## Usp30 knockout versus wild-type mouse cytotoxic T lymphocytes kept in IL-2 [1-293 of 880]

USP30 is a deubiquitinase anchored in the outer membranes of mitochondria and peroxisomes. It removes ubiquitin marks that would otherwise target these organelles for selective autophagy. Effector CD8+ T cells from Usp30-knockout and wild-type mice were activated in vitro and maintained in IL-2 without restimulation, then compared by whole-cell proteomics.

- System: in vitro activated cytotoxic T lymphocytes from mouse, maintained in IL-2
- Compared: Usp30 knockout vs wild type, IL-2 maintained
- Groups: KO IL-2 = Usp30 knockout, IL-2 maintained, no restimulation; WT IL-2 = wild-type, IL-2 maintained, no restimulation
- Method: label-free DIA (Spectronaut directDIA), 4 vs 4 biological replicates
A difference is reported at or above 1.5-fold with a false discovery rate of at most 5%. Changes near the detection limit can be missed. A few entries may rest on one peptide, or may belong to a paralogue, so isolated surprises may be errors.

Of 6701 proteins tested, 161 were higher and 719 lower in “KO IL-2” than in “WT IL-2”.

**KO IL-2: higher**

| gene name | protein | fold |
| --- | --- | --- |
| Ca2 | Carbonic anhydrase 2 | 5.8-fold |
| Nacad | NAC-alpha domain-containing protein 1 | 4.7-fold |
| Nr4a2 | Nuclear receptor subfamily 4 group A member 2 | 4.6-fold |
| Slc4a2 | Anion exchange protein 2 | 4.3-fold |
| Ctsg | Cathepsin G | 4.3-fold |
| Avil | Advillin | 4.2-fold |
| Crabp2 | Cellular retinoic acid-binding protein 2 | 4.2-fold |
| Mplkip | M-phase-specific PLK1-interacting protein | 4.1-fold |
| Anxa3 | Annexin A3 | 3.8-fold |
| Gzmd | Granzyme D | 3.8-fold |
| Ifit1 | Antiviral innate immune response effector IFIT1 | 3.7-fold |
| Cth | Cystathionine gamma-lyase | 3.6-fold |
| Tmbim6 | Bax inhibitor 1 | 3.5-fold |
| Bcl2l11 | Bcl-2-like protein 11 | 3.5-fold |
| Slc9a6 | Sodium/hydrogen exchanger 6 | 3.5-fold |
| H3c2 | Histone H3.2 | 3.2-fold |
| Mmadhc | Cobalamin trafficking protein CblD | 3.2-fold |
| Bscl2 | Seipin | 3-fold |
| Niban1 | Protein Niban 1 | 3-fold |
| N4bp2l1 | NEDD4-binding protein 2-like 1 | 3-fold |
| Mbp | Myelin basic protein | 3-fold |
| Gzmf | Granzyme F | 2.9-fold |
| Gzmg | Granzyme G | 2.9-fold |
| Gab2 | GRB2-associated-binding protein 2 | 2.8-fold |
| Sqstm1 | Sequestosome-1 | 2.8-fold |
| Slc6a9 | Sodium- and chloride-dependent glycine transporter 1 | 2.8-fold |
| Gzme | Granzyme E | 2.7-fold |
| Gsdma2/Gsdma3/Gsdma | Gasdermin-A2 | 2.6-fold |
| Nr4a3 | Nuclear receptor subfamily 4 group A member 3 | 2.6-fold |
| Tmem35b | Transmembrane protein 35B | 2.6-fold |
| Ifrd1 | Interferon-related developmental regulator 1 | 2.5-fold |
| Plin2 | Perilipin-2 | 2.5-fold |
| Wls | Protein wntless homolog | 2.4-fold |
| Tmem147 | BOS complex subunit TMEM147 | 2.4-fold |
| Nemp1 | Nuclear envelope integral membrane protein 1 | 2.3-fold |
| Psrc1 | Proline/serine-rich coiled-coil protein 1 | 2.3-fold |
| Bbc3 | Bcl-2-binding component 3 | 2.3-fold |
| Llgl1 | Lethal(2) giant larvae protein homolog 1 | 2.3-fold |
| Cln3 | Battenin | 2.3-fold |
| Hmox1 | Heme oxygenase 1 | 2.2-fold |
| Isg15 | Ubiquitin-like protein ISG15 | 2.1-fold |
| Zbtb7b | Zinc finger and BTB domain-containing protein 7B | 2.1-fold |
| Ltb | Lymphotoxin-beta | 2.1-fold |
| Slc38a9 | Neutral amino acid transporter 9 | 2.1-fold |
| Abcb11 | Bile salt export pump | 2.1-fold |
| Phlda3 | Pleckstrin homology-like domain family A member 3 | 2.1-fold |
| Cebpb | CCAAT/enhancer-binding protein beta | 2.1-fold |
| Pde4dip | Myomegalin | 2.1-fold |
| Gtse1 | G2 and S phase-expressed protein 1 | 2.1-fold |
| Bet1l | BET1-like protein | 2.1-fold |
| Itprip | Inositol 1,4,5-trisphosphate receptor-interacting protein | 2.1-fold |
| Ormdl1 | ORM1-like protein 1 | 2.1-fold |
| Rida | 2-iminobutanoate/2-iminopropanoate deaminase | 2.1-fold |
| H3-5/H3-3a | Histone H3.3C | 2.1-fold |
| Syne1 | Nesprin-1 | 2-fold |
| Gramd2b | GRAM domain-containing protein 2B | 2-fold |
| Ephx1 | Epoxide hydrolase 1 | 2-fold |
| Ccdc137 | Coiled-coil domain-containing protein 137 | 2-fold |
| Pklr | Pyruvate kinase PKLR | 2-fold |
| Recql4 | ATP-dependent DNA helicase Q4 | 1.9-fold |
| Mgmt | Methylated-DNA--protein-cysteine methyltransferase | 1.9-fold |
| Sphk2 | Sphingosine kinase 2 | 1.9-fold |
| Ccdc82 | Coiled-coil domain-containing protein 82 | 1.9-fold |
| Rnf169 | E3 ubiquitin-protein ligase RNF169 | 1.9-fold |
| Ormdl3 | ORM1-like protein 3 | 1.9-fold |
| Tbc1d31 | TBC1 domain family member 31 | 1.9-fold |
| Adgre5 | Adhesion G protein-coupled receptor E5 | 1.9-fold |
| Sytl1 | Synaptotagmin-like protein 1 | 1.8-fold |
| Relb | Transcription factor RelB | 1.8-fold |
| Abhd5 | 1-acylglycerol-3-phosphate O-acyltransferase ABHD5 | 1.8-fold |
| Wars1 | Tryptophan--tRNA ligase, cytoplasmic | 1.8-fold |
| Zdhhc5 | Palmitoyltransferase ZDHHC5 | 1.8-fold |
| Saysd1 | SAYSvFN domain-containing protein 1 | 1.8-fold |
| Cyb5r1 | NADH-cytochrome b5 reductase 1 | 1.8-fold |
| Nol12 | Nucleolar protein 12 | 1.8-fold |
| Tex2 | Testis-expressed protein 2 | 1.8-fold |
| Pnpla2 | Patatin-like phospholipase domain-containing protein 2 | 1.8-fold |
| Aarsd1 | Alanyl-tRNA editing protein Aarsd1 | 1.8-fold |
| Plxdc2 | Plexin domain-containing protein 2 | 1.8-fold |
| Soat2 | Sterol O-acyltransferase 2 | 1.8-fold |
| Cd69 | Early activation antigen CD69 | 1.8-fold |
| Aars1 | Alanine--tRNA ligase, cytoplasmic | 1.8-fold |
| Hdac8 | Histone deacetylase 8 | 1.8-fold |
| Slc7a3 | Cationic amino acid transporter 3 | 1.7-fold |
| Slc7a5 | Large neutral amino acids transporter small subunit 1 | 1.7-fold |
| Abcb1a | ATP-dependent translocase ABCB1 | 1.7-fold |
| Slc38a7 | Sodium-coupled neutral amino acid transporter 7 | 1.7-fold |
| Nr3c1 | Glucocorticoid receptor | 1.7-fold |
| Gnpnat1 | Glucosamine 6-phosphate N-acetyltransferase | 1.7-fold |
| Psph | Phosphoserine phosphatase | 1.7-fold |
| Dgat1 | Diacylglycerol O-acyltransferase 1 | 1.7-fold |
| Crip2 | Cysteine-rich protein 2 | 1.7-fold |
| Bin2 | Bridging integrator 2 | 1.7-fold |
| Itga4 | Integrin alpha-4 | 1.7-fold |
| Tmem161a | Transmembrane protein 161A | 1.7-fold |
| Ddx52 | Probable ATP-dependent RNA helicase DDX52 | 1.7-fold |
| Sesn2 | Sestrin-2 | 1.7-fold |
| Znf281 | Zinc finger protein 281 | 1.7-fold |
| Tor1a | Torsin-1A | 1.7-fold |
| Srxn1 | Sulfiredoxin-1 | 1.7-fold |
| Gsto1 | Glutathione S-transferase omega-1 | 1.7-fold |
| Tigd2 | Tigger transposable element-derived protein 2 | 1.7-fold |
| Camlg | Guided entry of tail-anchored proteins factor CAMLG | 1.7-fold |
| Ldhb | L-lactate dehydrogenase B chain | 1.7-fold |
| Tank | TRAF family member-associated NF-kappa-B activator | 1.7-fold |
| Cep57 | Centrosomal protein of 57 kDa | 1.7-fold |
| Slc19a2 | Thiamine transporter 1 | 1.7-fold |
| Sdcbp2 | Syntenin-2 | 1.6-fold |
| Tor3a | Torsin-3A | 1.6-fold |
| Plek | Pleckstrin | 1.6-fold |
| Atad2 | ATPase family AAA domain-containing protein 2 | 1.6-fold |
| Fam3a | Protein FAM3A | 1.6-fold |
| Chchd2 | Coiled-coil-helix-coiled-coil-helix domain-containing protein 2 | 1.6-fold |
| Spice1 | Spindle and centriole-associated protein 1 | 1.6-fold |
| Dennd2d | DENN domain-containing protein 2D | 1.6-fold |
| Rad51c | DNA repair protein RAD51 homolog 3 | 1.6-fold |
| Bcat1 | Branched-chain-amino-acid aminotransferase, cytosolic | 1.6-fold |
| Srpk1 | SRSF protein kinase 1 | 1.6-fold |
| Klc3 | Kinesin light chain 3 | 1.6-fold |
| Cenpp | Centromere protein P | 1.6-fold |
| Riok1 | Serine/threonine-protein kinase RIO1 | 1.6-fold |
| Akr1a1 | Aldo-keto reductase family 1 member A1 | 1.6-fold |
| Ubac2 | Ubiquitin-associated domain-containing protein 2 | 1.6-fold |
| Supt4h1a/Supt4h1b | Transcription elongation factor SPT4-A | 1.6-fold |
| Ogg1 | N-glycosylase/DNA lyase | 1.6-fold |
| Rrp36 | Ribosomal RNA processing protein 36 homolog | 1.6-fold |
| Emd | Emerin | 1.6-fold |
| Serpine2 | Glia-derived nexin | 1.6-fold |
| Rchy1 | RING finger and CHY zinc finger domain-containing protein 1 | 1.6-fold |
| Ttc39b | Tetratricopeptide repeat protein 39B | 1.6-fold |
| Rnf213 | E3 ubiquitin-protein ligase RNF213 | 1.6-fold |
| Pigb | GPI alpha-1,2-mannosyltransferase 3 | 1.6-fold |
| Ifrd2 | Interferon-related developmental regulator 2 | 1.6-fold |
| Aen | Apoptosis-enhancing nuclease | 1.6-fold |
| Rbl2 | Retinoblastoma-like protein 2 | 1.6-fold |
| Kyat1 | Kynurenine--oxoglutarate transaminase 1 | 1.6-fold |
| Vps37b | Vacuolar protein sorting-associated protein 37B | 1.6-fold |
| Nfkb2 | Nuclear factor NF-kappa-B p100 subunit | 1.6-fold |
| Cdk5rap2 | CDK5 regulatory subunit-associated protein 2 | 1.5-fold |
| Ldaf1 | Lipid droplet assembly factor 1 | 1.5-fold |

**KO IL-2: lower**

| gene name | protein | fold |
| --- | --- | --- |
| Chchd1 | Small ribosomal subunit protein mS37 | 38-fold |
| Pex13 | Peroxisomal membrane protein PEX13 | 30-fold |
| Timm21 | Mitochondrial import inner membrane translocase subunit Tim21 | 27-fold |
| Mrpl48 | Large ribosomal subunit protein mL48 | 26-fold |
| Mtnd5 | NADH-ubiquinone oxidoreductase chain 5 | 24-fold |
| Coq4 | Ubiquinone biosynthesis protein COQ4 homolog, mitochondrial | 24-fold |
| Coq9 | Ubiquinone biosynthesis protein COQ9, mitochondrial | 21-fold |
| Gadd45gip1 | Large ribosomal subunit protein mL64 | 18-fold |
| Mrps12 | Small ribosomal subunit protein uS12m | 18-fold |
| Q8VE95 | UPF0598 protein C8orf82 homolog | 17-fold |
| Tmem186 | Transmembrane protein 186 | 17-fold |
| Ptges2 | Prostaglandin E synthase 2 | 17-fold |
| Exog | Nuclease EXOG, mitochondrial | 16-fold |
| Mlycd | Malonyl-CoA decarboxylase, mitochondrial | 16-fold |
| Ptcd2 | Pentatricopeptide repeat-containing protein 2, mitochondrial | 16-fold |
| Rpusd3 | Mitochondrial mRNA pseudouridine synthase Rpusd3 | 14-fold |
| Ndufa3 | NADH dehydrogenase [ubiquinone] 1 alpha subcomplex subunit 3 | 13-fold |
| Cisd3 | CDGSH iron-sulfur domain-containing protein 3, mitochondrial | 13-fold |
| Mrpl27 | Large ribosomal subunit protein bL27m | 13-fold |
| Rdh13 | Retinol dehydrogenase 13 | 13-fold |
| Mrps21 | Small ribosomal subunit protein bS21m | 12-fold |
| Acp6 | Lysophosphatidic acid phosphatase type 6 | 12-fold |
| Mrpl51 | Large ribosomal subunit protein mL51 | 12-fold |
| Pdp1 | [Pyruvate dehydrogenase [acetyl-transferring]]-phosphatase 1, mitochondrial | 11-fold |
| Tomm7 | Mitochondrial import receptor subunit TOM7 homolog | 11-fold |
| Mrps25 | Small ribosomal subunit protein mS25 | 11-fold |
| Mrpl34 | Large ribosomal subunit protein bL34m | 11-fold |
| Mrpl41 | Large ribosomal subunit protein mL41 | 11-fold |
| Micos13 | MICOS complex subunit MIC13 | 10-fold |
| mt-Co3 | Cytochrome c oxidase subunit 3 | 10-fold |
| Mrpl28 | Large ribosomal subunit protein bL28m | 10-fold |
| Endog | Endonuclease G, mitochondrial | 9.9-fold |
| Chchd7 | Coiled-coil-helix-coiled-coil-helix domain-containing protein 7 | 9.6-fold |
| Mrpl43 | Large ribosomal subunit protein mL43 | 9.6-fold |
| Chchd6 | MICOS complex subunit Mic25 | 9.5-fold |
| Mrps11 | Small ribosomal subunit protein uS11m | 9.5-fold |
| Atp5mj | ATP synthase F(0) complex subunit j, mitochondrial | 9.3-fold |
| Slc25a40 | Mitochondrial glutathione transporter SLC25A40 | 9.3-fold |
| Nipsnap3b | Protein NipSnap homolog 3B | 9.3-fold |
| Fdx2 | Ferredoxin-2, mitochondrial | 9.2-fold |
| Mrps33 | Small ribosomal subunit protein mS33 | 9-fold |
| Nt5dc2 | 5'-nucleotidase domain containing 2 | 8.9-fold |
| Pusl1 | tRNA pseudouridine synthase-like 1 | 8.8-fold |
| Mrpl22 | Large ribosomal subunit protein uL22m | 8.5-fold |
| Ndufaf5 | Arginine-hydroxylase NDUFAF5, mitochondrial | 8.5-fold |
| Nubpl | Iron-sulfur cluster transfer protein NUBPL | 8.4-fold |
| Timm17b | Mitochondrial import inner membrane translocase subunit Tim17-B | 8.4-fold |
| Sco2 | Protein SCO2 homolog, mitochondrial | 8.3-fold |
| Cox7c | Cytochrome c oxidase subunit 7C, mitochondrial | 8.2-fold |
| Suox | Sulfite oxidase, mitochondrial | 8.1-fold |
| Ndufb1 | NADH dehydrogenase [ubiquinone] 1 beta subcomplex subunit 1 | 8-fold |
| Mrpl1 | Large ribosomal subunit protein uL1m | 8-fold |
| Hars2 | Histidine--tRNA ligase, mitochondrial | 7.9-fold |
| Furin | Furin | 7.8-fold |
| Ndufb3 | NADH dehydrogenase [ubiquinone] 1 beta subcomplex subunit 3 | 7.8-fold |
| Mtatp8 | ATP synthase F(0) complex subunit 8 | 7.7-fold |
| Pars2 | Probable proline--tRNA ligase, mitochondrial | 7.5-fold |
| Mrpl13 | Large ribosomal subunit protein uL13m | 7.5-fold |
| Cmc2 | COX assembly mitochondrial protein 2 homolog | 7.3-fold |
| Cox6c | Cytochrome c oxidase subunit 6C | 7.3-fold |
| Cyp11a1 | Cholesterol side-chain cleavage enzyme, mitochondrial | 7.3-fold |
| Ndufa8 | NADH dehydrogenase [ubiquinone] 1 alpha subcomplex subunit 8 | 7.2-fold |
| Mrps15 | Small ribosomal subunit protein uS15m | 7.1-fold |
| Mtif2 | Translation initiation factor IF-2, mitochondrial | 7.1-fold |
| Mrpl17 | Large ribosomal subunit protein bL17m | 7-fold |
| Coq5 | 2-methoxy-6-polyprenyl-1,4-benzoquinol methylase, mitochondrial | 7-fold |
| Mrps17 | Small ribosomal subunit protein uS17m | 7-fold |
| Mrpl14 | Large ribosomal subunit protein uL14m | 7-fold |
| Mtco2 | Cytochrome c oxidase subunit 2 | 6.8-fold |
| Cmc1 | COX assembly mitochondrial protein homolog | 6.8-fold |
| Serpinb13 | Serpin B13 | 6.5-fold |
| Mrpl50 | Large ribosomal subunit protein mL50 | 6.4-fold |
| Ndufb6 | NADH dehydrogenase [ubiquinone] 1 beta subcomplex subunit 6 | 6.4-fold |
| Cox6b1 | Cytochrome c oxidase subunit 6B1 | 6.4-fold |
| Mt-Cyb | Cytochrome b | 6.4-fold |
| Mrpl30 | Large ribosomal subunit protein uL30m | 6.4-fold |
| Ndufb9 | NADH dehydrogenase [ubiquinone] 1 beta subcomplex subunit 9 | 6.4-fold |
| Mix23 | Protein MIX23 | 6.3-fold |
| Cabin1 | Calcineurin-binding protein cabin-1 | 6.3-fold |
| Cox4i1 | Cytochrome c oxidase subunit 4 isoform 1, mitochondrial | 6.3-fold |
| Sdhb | Succinate dehydrogenase [ubiquinone] iron-sulfur subunit, mitochondrial | 6.2-fold |
| Mrpl58 | Large ribosomal subunit protein mL62 | 6.2-fold |
| Uqcrb | Cytochrome b-c1 complex subunit 7 | 6.1-fold |
| Isoc2a | Isochorismatase domain-containing protein 2A | 6.1-fold |
| Tmem160 | Transmembrane protein 160 | 6.1-fold |
| Nadk2 | NAD kinase 2, mitochondrial | 6.1-fold |
| Pycr2 | Pyrroline-5-carboxylate reductase 2 | 6.1-fold |
| Mrpl15 | Large ribosomal subunit protein uL15m | 6.1-fold |
| Ak2 | Adenylate kinase 2, mitochondrial | 6-fold |
| Mrpl9 | Large ribosomal subunit protein bL9m | 6-fold |
| Ndufc2 | NADH dehydrogenase [ubiquinone] 1 subunit C2 | 6-fold |
| Yme1l1 | ATP-dependent zinc metalloprotease YME1L1 | 6-fold |
| Nmes1 | Normal mucosa of esophagus-specific gene 1 protein | 6-fold |
| Mrpl23 | Large ribosomal subunit protein uL23m | 6-fold |
| Clpx | ATP-dependent clpX-like chaperone, mitochondrial | 6-fold |
| Mrps34 | Small ribosomal subunit protein mS34 | 5.9-fold |
| Ndufaf3 | NADH dehydrogenase [ubiquinone] 1 alpha subcomplex assembly factor 3 | 5.8-fold |
| Fundc2 | FUN14 domain-containing protein 2 | 5.8-fold |
| Gcat | 2-amino-3-ketobutyrate coenzyme A ligase, mitochondrial | 5.8-fold |
| Prelid2 | PRELI domain-containing protein 2 | 5.8-fold |
| Timm29 | Mitochondrial import inner membrane translocase subunit Tim29 | 5.8-fold |
| Ndufb5 | NADH dehydrogenase [ubiquinone] 1 beta subcomplex subunit 5, mitochondrial | 5.8-fold |
| Cd160 | CD160 antigen | 5.8-fold |
| Atp5if1 | ATPase inhibitor, mitochondrial | 5.8-fold |
| Apool | MICOS complex subunit Mic27 | 5.8-fold |
| Mrpl49 | Large ribosomal subunit protein mL49 | 5.8-fold |
| Ndufs7 | NADH dehydrogenase [ubiquinone] iron-sulfur protein 7, mitochondrial | 5.7-fold |
| Gpam | Glycerol-3-phosphate acyltransferase 1, mitochondrial | 5.7-fold |
| Cox15 | Heme A synthase COX15 | 5.6-fold |
| Rmdn1 | Regulator of microtubule dynamics protein 1 | 5.6-fold |
| Me1 | NADP-dependent malic enzyme | 5.6-fold |
| Sdhc | Succinate dehydrogenase cytochrome b560 subunit, mitochondrial | 5.6-fold |
| Slc25a22 | Mitochondrial glutamate carrier 1 | 5.6-fold |
| Mrps6 | Small ribosomal subunit protein bS6m | 5.6-fold |
| Higd1a | HIG1 domain family member 1A, mitochondrial | 5.5-fold |
| Mtnd4 | NADH-ubiquinone oxidoreductase chain 4 | 5.5-fold |
| Timm8a1 | Mitochondrial import inner membrane translocase subunit Tim8 A | 5.5-fold |
| Mrps5 | Small ribosomal subunit protein uS5m | 5.5-fold |
| Bcam | Basal cell adhesion molecule | 5.5-fold |
| Ndufa7 | NADH dehydrogenase [ubiquinone] 1 alpha subcomplex subunit 7 | 5.5-fold |
| Timm23 | Mitochondrial import inner membrane translocase subunit Tim23 | 5.4-fold |
| Atp5mk | ATP synthase F(0) complex subunit k, mitochondrial | 5.4-fold |
| Tomm6 | Mitochondrial import receptor subunit TOM6 homolog | 5.4-fold |
| Mrps24 | Small ribosomal subunit protein uS3m | 5.4-fold |
| Chchd4 | Mitochondrial intermembrane space import and assembly protein 40 | 5.4-fold |
| Atp5me | ATP synthase F(0) complex subunit e, mitochondrial | 5.3-fold |
| Mrpl20 | Large ribosomal subunit protein bL20m | 5.3-fold |
| Mrpl32 | Large ribosomal subunit protein bL32m | 5.2-fold |
| Vars2 | Valine--tRNA ligase, mitochondrial | 5.2-fold |
| Mrps31 | Small ribosomal subunit protein mS31 | 5.2-fold |
| Mrpl37 | Large ribosomal subunit protein mL37 | 5.2-fold |
| Auh | Methylglutaconyl-CoA hydratase, mitochondrial | 5.2-fold |
| Mrps27 | Small ribosomal subunit protein mS27 | 5.2-fold |
| Slc25a32 | Solute carrier family 25 member 32 | 5.2-fold |
| Maip1 | m-AAA protease-interacting protein 1, mitochondrial | 5.1-fold |
| Gcsh | Glycine cleavage system H protein, mitochondrial | 5.1-fold |
| Timmdc1 | Complex I assembly factor TIMMDC1, mitochondrial | 5.1-fold |
| Atp5mf | ATP synthase F(0) complex subunit f, mitochondrial | 5.1-fold |
| Ndufaf4 | NADH dehydrogenase [ubiquinone] 1 alpha subcomplex assembly factor 4 | 5.1-fold |
| Tufm | Elongation factor Tu, mitochondrial | 5.1-fold |

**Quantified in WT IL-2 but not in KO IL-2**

| gene name | protein | replicates detected |
| --- | --- | --- |
| Hpdl | 4-hydroxyphenylpyruvate dioxygenase-like protein | 4/4 |
| Alkbh1 | Nucleic acid dioxygenase ALKBH1 | 4/4 |
| Mtatp6 | ATP synthase F(0) complex subunit a | 4/4 |
| Cdh1 | Cadherin-1 | 4/4 |
| Pdf | Peptide deformylase, mitochondrial | 4/4 |
| Dmac2l | ATP synthase subunit s, mitochondrial | 4/4 |
| Mto1 | 5-taurinomethyluridine-[tRNA] synthase subunit MTO1, mitochondrial | 4/4 |
| Sirt4 | NAD-dependent protein lipoamidase sirtuin-4, mitochondrial | 4/4 |
| Rmnd1 | Required for meiotic nuclear division protein 1 homolog | 4/4 |
| Gtpbp8 | GTP-binding protein 8 | 4/4 |
| Isoc2b | Isochorismatase domain-containing protein 2B | 4/4 |
| Gtpbp6 | Putative GTP-binding protein 6 | 4/4 |
| Smim26 | Gene model 561, (NCBI) | 4/4 |

The decreases are dominated by mitochondrial proteins: mitochondrial ribosome subunits, respiratory-chain subunits, ubiquinone biosynthesis enzymes (Coq4, Coq9) and MICOS components. The peroxisomal import protein Pex13 also falls, while the autophagy receptor Sqstm1 rises. Knockout and wild-type cells come from different animals, so some non-mitochondrial differences, such as the granzyme D–G increases, may reflect strain background or culture rather than USP30 itself.